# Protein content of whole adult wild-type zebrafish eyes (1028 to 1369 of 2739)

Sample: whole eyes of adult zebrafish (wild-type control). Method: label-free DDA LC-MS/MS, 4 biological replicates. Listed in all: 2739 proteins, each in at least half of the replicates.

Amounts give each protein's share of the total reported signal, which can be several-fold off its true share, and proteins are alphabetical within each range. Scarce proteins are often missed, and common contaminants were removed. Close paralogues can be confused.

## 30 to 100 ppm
A0A0G2KPX8, PALP domain-containing protein
A0A0G2L974, Filamin B
A0A0R4IFL5, 26S proteasome non-ATPase regulatory subunit 2
abat, (S)-3-amino-2-methylpropionate transaminase [I3IRW7]
acss1, Acetyl-coenzyme A synthetase [F1QYS7]
actr2a, Actin-related protein 2 [F1QF15]
actr3, Actin-related protein 3 [F1QEB3]
ada, Adenosine aminohydrolase [F1RA33]
adh8b, Alcohol dehydrogenase 8b [Q7T2J4]
adsl, Adenylosuccinate lyase [A0A2R8RJH3]
ahcyl1, Adenosylhomocysteinase-like 1 [A5PMG4]
ahsg2, Alpha-2-HS-glycoprotein 2 [A5WWI5]
alad, Delta-aminolevulinic acid dehydratase [A0A0R4IPV1]
aldh1a3, Aldehyde dehydrogenase 1 family member A3 [Q0H2G3]
ap2m1b, AP-2 complex subunit mu [I3IT87]
apnl, Actinoporin-like protein [E7FCZ2]
apoba, Apolipoprotein Ba [E7FBD3]
arl2, ADP-ribosylation factor-like 2 [F1Q9Z2]
arl6, ADP-ribosylation factor-like protein 6 [Q5M9P8]
arl6ip5b, PRA1 family protein [Q6DGQ9]
arl9, ADP-ribosylation factor-like 9 [F1QXC3]
atox1, Antioxidant 1 copper chaperone [E7FEZ9]
atp2b3a, Calcium-transporting ATPase [B0S5H3]
atp5f1c, ATP synthase subunit gamma [Q5RH26]
atp5mea, ATP synthase subunit e, mitochondrial [A7YY99]
atp6v1ab, H(+)-transporting two-sector ATPase [E7FCD8]
atp6v1b2, Vacuolar proton pump subunit B [A4FUM8]
bag1, BAG family molecular chaperone regulator 1 [A5PLC6]
bckdha, 2-oxoisovalerate dehydrogenase subunit alpha [Q4VBU0]
btbd17b, BTB (POZ) domain-containing 17b [A0A0R4ICD8]
cab39l, Calcium-binding protein 39-like [Q5U373]
cadm2a, Cell adhesion molecule 2a [F1QYP0]
cald1a, Caldesmon 1a [A0A2R8QRU4]
camk2b1, Calcium/calmodulin-dependent protein kinase [E9QDQ2]
capgb, Capping protein (actin filament), gelsolin-like b [A0A0R4IML0]
capza1b, F-actin-capping protein subunit alpha [A0A0R4IEP3]
cdc42, Cell division control protein 42 homolog [Q52WY2]
cdc42l, Cell division control protein 42 homolog [Q7ZUQ1]
ces3, Carboxylic ester hydrolase [Q1LUZ9]
chchd6a, MICOS complex subunit [A0A2U3TWB2]
clic1, Chloride intracellular channel protein [A0A0R4IRJ8]
clic5b, Chloride intracellular channel protein [A2CEF5]
clta, Clathrin light chain [Q6P937]
cmbl, Carboxymethylenebutenolidase homolog [A7MBU9]
cmpk, UMP-CMP kinase [Q7ZWE9]
col10a1a, Collagen, type X, alpha 1a [F1QXD5]
col1a2, Collagen, type I, alpha 2 [Q6IQX2]
col6a1, Collagen, type VI, alpha 1 [F1Q6P3]
col6a2, Collagen, type VI, alpha 2 [E7FCV8]
copb1, Coatomer subunit beta [Q66HV4]
copg2, Coatomer subunit gamma-2 [Q9PUE4]
cops2, COP9 signalosome complex subunit 2 [Q6IQT4]
cpt2, Carnitine O-palmitoyltransferase 2, mitochondrial [B2GQ15]
crabp2b, Cellular retinoic acid-binding protein 2, b [Q5G9L7]
crk, V-crk avian sarcoma virus CT10 oncogene homolog [Q6DEM2]
crygmxl2, Crystallin, gamma MX,-like 2 [Q4VBU2]
csrp1a, Cysteine and glycine-rich protein 1 [Q6NZV4]
ctbp2a, C-terminal-binding protein 2a [F1QMW3]
Ctnna2, Catenin alpha-2 [B7ZC77]
ctnnb1, Catenin beta-1 [A0A5H1ZRJ2]
cyfip2, Cytoplasmic FMR1-interacting protein [B3DIT1]
dclk1a, Doublecortin-like kinase 1a [E9QBD0]
dctn3, Dynactin 3 (P22) [Q6GQL6]
ddb1, DNA damage-binding protein 1 [A0A0G2KCW6]
ddx39aa, RNA helicase [A2AWA1]
desma, Desmin a [F1R8W4]
diras1a, DIRAS family, GTP-binding RAS-like 1a [F1QSQ6]
dmxl2, Dmx-like 2 [A0A0R4IWM7]
dnm1b, Dynamin GTPase [E9QF63]
dnm1l, Dynamin-1-like protein [A0A140LH30]
dnpep, Aspartyl aminopeptidase [Q803B5]
dync1li1, Dynein light intermediate chain [Q1LUM9]
eci2, Enoyl-CoA delta isomerase 2 [A0A0R4IAH3]
eef1da, Eukaryotic translation elongation factor 1 delta a (guanine nucleotide exchange protein) [A0A0R4IA30]
ehd1a, EH-domain-containing 1a [Q6NY81]
eif1, Eukaryotic translation initiation factor 1 [Q7ZUI8]
eif2s2, Eukaryotic translation initiation factor 2, subunit 2 beta [F1Q8P7]
eif3ba, Eukaryotic translation initiation factor 3 subunit B [X1WET9]
eif3c, Eukaryotic translation initiation factor 3 subunit C [F1QUG5]
eif3f, Eukaryotic translation initiation factor 3, subunit F [R4GEX4]
eif3i, Eukaryotic translation initiation factor 3 subunit I [Q7ZV55]
eif4a1b, RNA helicase [Q7ZU67]
elocb, Elongin-C [Q502M9]
enpp6, Choline-specific glycerophosphodiester phosphodiesterase [F1QVT8]
ep300b, Histone acetyltransferase [F1R259]
espn, Espin [B0S4T9]
etfdh, Electron transfer flavoprotein-ubiquinone oxidoreductase [Q66I16]
ezrb, Ezrin [Q5TZG5]
fam169ab, Family with sequence similarity 169 member Ab [E7F8M9]
farsa, Phenylalanine--tRNA ligase alpha subunit [Q1JPX3]
fscn1a, Fascin [F1QET7]
fth1b, Ferritin [Q66HX7]
g6pd, Glucose-6-phosphate 1-dehydrogenase [E7FDY7]
gad2, Glutamate decarboxylase 2 [F1R9E8]
gbe1b, 1,4-alpha-glucan branching enzyme [A0A140LH76]
gclc, Gamma-ECS [Q6NV35]
glrx5, Glutaredoxin-related protein 5, mitochondrial [Q6PBM1]
glud1a, Glutamate dehydrogenase (NAD(P)(+)) [B8A4B0]
gng7, Guanine nucleotide-binding protein subunit gamma [Q6DGZ5]
gngt2a, Guanine nucleotide-binding protein subunit gamma [Q6PBR4]
gorasp1a, Golgi reassembly-stacking protein 1a [B0S774]
gpd1c, Glycerol-3-phosphate dehydrogenase [Q7T3H5]
gpm6bb, DMgamma2 [Q8UUS8]
gstm.2, Glutathione transferase [A8KBR8]
gstt1b, Glutathione transferase [F1R826]
gyg1a, Glycogenin 1 [Q6NV37]
hagh, Hydroxyacylglutathione hydrolase, mitochondrial [Q6P963]
hcfc1b, Host cell factor C1b [A8WIP5]
hdac1, Histone deacetylase 1 [A0A2R8QIW0]
hexb, Beta-hexosaminidase [A2BHD8]
hnrnpa0a, Uncharacterized protein [A0A2R8QHD1]
hnrnpa1b, Heterogeneous nuclear ribonucleoprotein A1b [F1QFV2]
hnrnpub, Heterogeneous nuclear ribonucleoprotein Ub [Q5RHQ7]
hpcal1, Hippocalcin-like 1 [Q7SXX4]
hsd17b10, Hsd17b10 protein [Q5XJS8]
hsdl2, Hydroxysteroid dehydrogenase-like protein 2 [Q6P5L8]
hspa4a, Heat shock protein 4, like [Q7ZU46]
hspa4b, Heat shock 70 kDa protein 4 [Q6NZU0]
idh1, Isocitrate dehydrogenase [A0A2R8RLN3]
ighv1-4, Immunoglobulin heavy variable 1-4 [M9MMF7]
inpp5jb, Inositol-polyphosphate 5-phosphatase [E9QIJ6]
itgav, Integrin, alpha V [B8JLK8]
itih2, Inter-alpha-trypsin inhibitor heavy chain 2 [Q5RH28]
itih3a, Inter-alpha-trypsin inhibitor heavy chain 3a [F1QTF9]
itln3, Intelectin 3 [A0A0R4IGX3]
kera, Keratocan [Q5RI43]
kif5c, Kinesin-like protein [B0S8J1]
lamb1b, Laminin, beta 1b [F1QEB6]
lamc1, Laminin subunit gamma-1 [Q1LVF0]
lctla, Lactase-like a [Q6DGC8]
lctlb, Lactase-like b [A0A2R8QQ58]
letm1, Leucine zipper-EF-hand-containing transmembrane protein 1 [A0A0R4IGQ0]
lgsn, Lengsin, lens protein with glutamine synthetase domain [Q29RF4]
LOC100333482, Tubulin polymerization-promoting protein [H9GXN3]
loc564481, Aerolysin-like [A0A140LGD4]
LOC795051, PDZ domain-containing protein [A0A2R8QK17]
mag, Myelin-associated glycoprotein [A0A0R4IQ16]
map1ab, Microtubule-associated protein 1Ab [A0A2R8QJ64]
map1lc3a, Microtubule-associated protein 1 light chain 3 alpha [Q6NX90]
mapta, Microtubule-associated protein [E7FH04]
marcksl1a, MARCKS-related protein 1-A [Q6PD99]
me3, Malic enzyme [A4QPA0]
mpi, Mannose-6-phosphate isomerase [Q3ZB95]
myg1, Myg1 exonuclease [A0A140LG01]
myh7bb, Myosin, heavy chain 7B, cardiac muscle, beta b [E9QF07]
myo6b, Unconventional myosin-6 [E9QFU5]
nae1, NEDD8-activating enzyme E1 regulatory subunit [Q7SXP2]
nansa, N-acetylneuraminic acid synthase a [F1R1P6]
nap1l4b, Nucleosome assembly protein 1-like 4b [E9QB27]
napgb, N-ethylmaleimide-sensitive factor attachment protein, gamma b [F1R9L7]
nckap1, Nck-associated protein 1 [A0A2U3TVM3]
ndufa4, Cytochrome c oxidase subunit NDUFA4 [Q6PBH5]
ndufa7, Complex I-B14.5a [Q6DGM9]
ndufb10, Complex I-PDSW [F1QJ56]
ndufb8, NADH dehydrogenase [ubiquinone] 1 beta subcomplex subunit 8, mitochondrial [Q6P5L5]
ndufb9, Complex I-B22 [Q567Y4]
ndufs5, Complex I-15 kDa [Q502P6]
ndufv3, Complex I-9kD [F6P4Z6]
neff1, Uncharacterized protein LOC321113 [Q7SZP4]
nid1a, Nidogen 1a [F1RAG3]
nmt1a, Glycylpeptide N-tetradecanoyltransferase [F1QY00]
nudt21, Cleavage and polyadenylation specificity factor subunit 5 [Q7T3C6]
nudt5, Nudix (nucleoside diphosphate-linked moiety X)-type motif 5 [A0A0R4IW87]
oat, Ornithine--oxo-acid aminotransferase [F8W5L3]
ogt.1, O-GlcNAc transferase subunit p110 [A0A0R4IYQ8]
opn1mw4, Green-sensitive opsin-4 [Q9W6A6]
oxsr1a, Non-specific serine/threonine protein kinase [A5PLJ7]
oxsr1b, Non-specific serine/threonine protein kinase [Q6NWY2]
pafah1b1b, Lissencephaly-1 homolog [A0A0R4I9B2]
palm1a, Paralemmin 1a [A0A2R8QTC8]
palm2akap2, Palm2 and akap2 fusion [E7F8N8]
pcbp3, Poly(rC)-binding protein 3 [A8WHQ1]
pcyt1aa, Phosphate cytidylyltransferase 1, choline, alpha a [A8E7K4]
pde6d, Retinal rod rhodopsin-sensitive cGMP 3,5-cyclic phosphodiesterase subunit delta [A0A2R8QMT9]
pde6gb, Rhodopsin-sensitive cGMP 3,5-cyclic phosphodiesterase subunit gamma [Q7ZVI5]
pdhx, Dihydrolipoamide acetyltransferase component of pyruvate dehydrogenase complex [Q6NW45]
pdia6, Protein disulfide isomerase family A, member 6 [Q90WA5]
pfklb, ATP-dependent 6-phosphofructokinase [A0A0R4ID68]
pgls, 6-phosphogluconolactonase [F1R0C0]
pgrmc1, Progesterone receptor membrane component 1 [Q5U3G0]
phyhd1, Phytanoyl-CoA dioxygenase domain-containing protein 1 [F8W2G4]
pip4k2ca, Phosphatidylinositol-5-phosphate 4-kinase, type II, gamma a [F1REU6]
pitpnaa, Phosphatidylinositol transfer protein, alpha [Q803U3]
pitpnb, Phosphatidylinositol transfer protein, beta [F1QRW4]
plpbp, Pyridoxal phosphate homeostasis protein [B1H1M3]
ppp1caa, Serine/threonine-protein phosphatase [Q6NSN6]
ppp2r5eb, Serine/threonine protein phosphatase 2A regulatory subunit [Q7ZUQ2]
ppp6r2b, Protein phosphatase 6, regulatory subunit 2b [F1Q753]
prkar1aa, cAMP-dependent protein kinase type I-alpha regulatory subunit [Q5I0F6]
prom1b, Prominin 1 b [A0A0R4IGA9]
prpf19, PRP19/PSO4 homolog [Q7ZV92]
prph2a, Peripherin 2a (retinal degeneration, slow) [Q66HW7]
prph2b, Peripherin 2b (retinal degeneration, slow) [Q6PBN3]
psmb5, Proteasome subunit beta [B0R028]
psmd2, RPN1_RPN2_N domain-containing protein [A0A0G2KH95]
psmd3, Proteasome (Prosome, macropain) 26S subunit, non-ATPase, 3 [Q6NYV1]
psmd4a, 26S proteasome non-ATPase regulatory subunit 4 [Q6IQC6]
psmd7, Proteasome (Prosome, macropain) 26S subunit, non-ATPase, 7 (Mov34 homolog) [Q7ZYX7]
psmd8, 26S proteasome non-ATPase regulatory subunit 8 [Q6IQH4]
pter, N-acetyltaurine hydrolase [Q0P3Z2]
ptgesl, Microsomal prostaglandin E synthase 2 [B0S751]
puf60b, Poly(U)-binding-splicing factor PUF60-B [A0A1N8RFI4]
purab, Purine-rich element-binding protein Ab [A0A0R4I9N0]
rab1aa, RAB1A, member RAS oncogene family a [B8JLC8]
rab2a, RAB2A, member RAS oncogene family [Q803J3]
rab41, RAB41, member RAS oncogene family [A0A2R8PWM6]
rab5ab, RAB5A, member RAS oncogene family like [Q7ZUG4]
rab7a, RAB7, member RAS oncogene family [Q7T2C6]
rad23b, UV excision repair protein RAD23 [F1R6E5]
rars1, Arginine--tRNA ligase, cytoplasmic [F1QLT9]
rbm4.2, RNA-binding motif protein 4.2 [F1Q7F8]
rbm8a, RNA-binding protein 8A [Q5D018]
rbp4l, Purpurin [Q6PC07]
rca2.1, Regulator of complement activation group 2 gene 1 [A2AR65]
rdh5, Retinol dehydrogenase 5 (11-cis/9-cis) [F1RCW4]
rgn, Gluconolactonase [A0A2R8Q9J9]
rpl10, Large ribosomal subunit protein uL16 [Q7ZV96]
rpl14, 60S ribosomal protein L14 [A8E526]
rpl28, 60S ribosomal protein L28 [F1QFV6]
rpl35, 60S ribosomal protein L35 [A0A2R8RS24]
rpl4, Ribosomal protein L4 [Q7ZW95]
rpl9, 60S ribosomal protein L9 [Q5BKV9]
rpn2, Dolichyl-diphosphooligosaccharide--protein glycosyltransferase subunit 2 [F1QFW5]
rps11, 40S ribosomal protein S11 [Q7ZV05]
rps7, Small ribosomal subunit protein eS7 [P62084]
rps8, Small ribosomal subunit protein eS8 [P62247]
rps9, 40S ribosomal protein S9 [Q6P5M3]
rs1a, Retinoschisin 1a [F8W5Z1]
rtcb, RNA-splicing ligase RtcB homolog [Q6NZS4]
ruvbl1, RuvB-like helicase [Q6IQT8]
s100w, S100 calcium-binding protein W [A0A0R4IVA0]
scamp5, Secretory carrier-associated membrane protein 5 [Q6P0C7]
scg3, Secretogranin III [A0A2R8QF03]
sdcbp2, Sdcbp protein [Q803J6]
sec22bb, Sec22bb protein [A7MCK9]
sec61g, Protein transport protein Sec61 subunit gamma [F2Z4R1]
selenow, Selenoprotein W [Q568W0]
sept5b, Septin 5b [E7FAB6]
sept8a, Septin-8-A [Q642H3]
shmt2, Glycine hydroxymethyltransferase [A9LDD9]
si:ch1073-205c8.4, NEDD8-conjugating enzyme UBC12 [A0A0R4IUU4]
si:ch211-114l13.1 [F1R020]
si:ch211-288g17.4, Si:ch211-288g17.4 [F6NMD4]
si:dkey-17e16.15, Si:dkey-17e16.15 [E9QCH3]
si:dkey-193i10.4, Si:dkey-193i10.4 [A0A0R4IDW8]
si:dkey-33m11.8, Si:dkey-33m11.8 [E7FCZ0]
sirt2, NAD-dependent protein deacetylase [F1QE37]
slc12a5b, Solute carrier family 12 member 5b [F1R5T1]
slc25a11, Solute carrier family 25 member 11 [F1R319]
slc25a6, Solute carrier family 25 (Mitochondrial carrier adenine nucleotide translocator), member 6 [B0S730]
slc2a3a, Solute carrier family 2 member 3a [Q6DFZ5]
slc38a3a, Solute carrier family 38 member 3a [A0A2R8RJT8]
slmapa, Sarcolemma-associated protein a [F6NHQ1]
smc1al, Structural maintenance of chromosomes protein [Q6DRM9]
smc3, Structural maintenance of chromosomes 3 [A0A0R4ITA5]
snap91a, Synaptosome-associated protein 91a [A0A0R4IG79]
snrnp200, Activating signal cointegrator 1 complex subunit 3 [B0S754]
snrpa1, Small nuclear ribonucleoprotein polypeptide A [F1R300]
snu13a, Ribonucloprotein [Q7ZU93]
srsf11, Serine and arginine-rich-splicing factor 11 [A0A0R4IUB5]
srsf7a, Serine and arginine-rich-splicing factor 7a [K7DY51]
ssr1, Signal sequence receptor subunit alpha [A0A0R4IRS8]
stra6, Receptor for retinol uptake stra6 [F1RAX4]
sv2a, Synaptic vesicle glycoprotein 2A [E7F6Z2]
syncripl, Synaptotagmin-binding, cytoplasmic RNA-interacting protein,-like [Q6NYJ5]
tagln3a, Tagln3 protein [A2BEV4]
tardbp, TAR DNA-binding protein 43 [Q802C7]
tfg, Tfg protein [Q6P0G5]
tnr, Tenascin R (Restrictin, janusin) [A2CF37]
tpd52l1, Tpd52-like 1 [Q503Z0]
ttn.2, Titin, tandem duplicate 2 [B0S758]
txnl1, Thioredoxin-like 1 [F6NTA0]
tyrp1b, Tyrosinase-related protein 1b [Q6DGE4]
uba2, SUMO-activating enzyme subunit 2 [A0A0R4IHE1]
ube2ia, SUMO-conjugating enzyme UBC9-A [X1WFY0]
ube2v2, Ubiquitin-conjugating enzyme E2 variant 2 [Q6PEH5]
uqcrq, Complex III subunit 8 [F1QEJ5]
vps35, Vacuolar protein sorting-associated protein 35 [Q6ZM34]
vsnl1a, Visinin-like protein 1 [F6NI63]
vta1, Vesicle (multivesicular body)-trafficking 1 [Q5RJ50]
vtg7, Phosvitin [A0A2R8RHW2]
wu:fb14d09, Aldedh domain-containing protein [A0A0G2KZR6]
xpnpep1, X-prolyl aminopeptidase (aminopeptidase P) 1, soluble [A0A286Y8E9]
ybx1, Y-box-binding protein 1 [B5DE31]
zgc:153284, Uncharacterized protein LOC751696 isoform 2 [F1QH31]
zgc:153704, Lipocalin-like precursor [Q0D282]
zgc:153921 [F1QNL8]
zgc:163061 [E7F225]
zgc:77262, RNA-binding protein 14 [Q6P0G2]
znf1035, Zinc finger protein 1035 [X1WH58]

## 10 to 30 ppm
aass, Lysine ketoglutarate reductase [E7FD66]
acadvl, Acyl-CoA dehydrogenase very long chain [F1Q8J4]
atp2a2a, Calcium-transporting ATPase [A9C3Q5]
atp2b1b, Calcium-transporting ATPase [F1QBG4]
b2m, Beta-2-microglobulin [H0WF44]
bfb, Complement component bfb [Q6DHC4]
casq2, Calsequestrin [Q6DI16]
cisd1, CDGSH iron sulfur domain 1 [Q6PGY7]
ckap4, Cytoskeleton-associated protein 4 [Q6NW47]
ctbp1, C-terminal-binding protein 1 [Q9DEG7]
dars1, Aspartate--tRNA ligase, cytoplasmic [F1R246]
eif2s1b, Eukaryotic translation initiation factor 2 subunit 1 [Q9I9E9]
eif5, Eukaryotic translation initiation factor 5 [Q7ZWA9]
erh, Enhancer of rudimentary homolog [Q98874]
erp44, Endoplasmic reticulum protein 44 [Q6P3G9]
fahd2a, Fumarylacetoacetate hydrolase domain-containing 2A [A0A140LG92]
gmpr2, GMP reductase [Q1RLT1]
gpib, Glucose-6-phosphate isomerase [A8DZE4]
gpm6ba, DMgamma1 [Q8UUT0]
gucy2d, Guanylate cyclase [A0A2R8RT38]
hnrnph1l, Heterogeneous nuclear ribonucleoprotein H1,-like [F1QFJ8]
jac9, Jacalin 9 [A8WGA7]
kpna3, Importin subunit alpha [Q8JFT7]
lrrc57, Leucine-rich repeat-containing protein 57 [E9QEY4]
maptb, Microtubule-associated protein [X1WC42]
mcee, Methylmalonyl CoA epimerase [F1RDB7]
msra, Peptide-methionine (S)-S-oxide reductase [Q5TZ05]
myef2, Myelin expression factor 2 [F1QRQ0]
ndufs7, Complex I-20kD [F1QHE9]
nmt2, Glycylpeptide N-tetradecanoyltransferase 2 [A7YT82]
padi2, Protein-arginine deiminase [F1QTZ4]
palm1b, Paralemmin 1b [B0V0Y4]
pcmtl, Protein-L-isoaspartate O-methyltransferase [F1QL05]
phpt1, 14 kDa phosphohistidine phosphatase [Q6DC18]
pkmb, Pyruvate kinase [A0A0R4IHV1]
plch2a, Phosphoinositide phospholipase C [F1QAP6]
pygl, Alpha-1,4 glucan phosphorylase [F8W5B8]
ralba, V-ral simian leukemia viral oncogene homolog Ba (ras-related) [Q6DC92]
rgra, Retinal G protein-coupled receptor a [Q567Y2]
ric8a, Chaperone Ric-8A [Q642H7]
rpl13a, 60S ribosomal protein L13a [Q1LYB7]
rps23, 40S ribosomal protein S23 [A8KB78]
septin3, Neuronal-specific septin-3 [A2BGU8]
si:dkey-105h12.2, Si:dkey-105h12.2 [X1WBT0]
si:dkey-224e22.2, Beta-galactosidase [A2BIK1]
si:dkey-261h17.1, Si:dkey-261h17.1 [E9QH19]
stau2, Double-stranded RNA-binding protein Staufen homolog 2 [Q7ZW47]
synm, Synemin, intermediate filament protein [Q1LX72]
tjp1a, Tight junction protein 1a [E9QET4]
tmx3a, Thioredoxin-related transmembrane protein 3a [B8A5U6]
tnni2a.2, Troponin I type 2a (skeletal, fast), tandem duplicate 2 [F8W3J9]
tollip, Toll-interacting protein [Q7ZV43]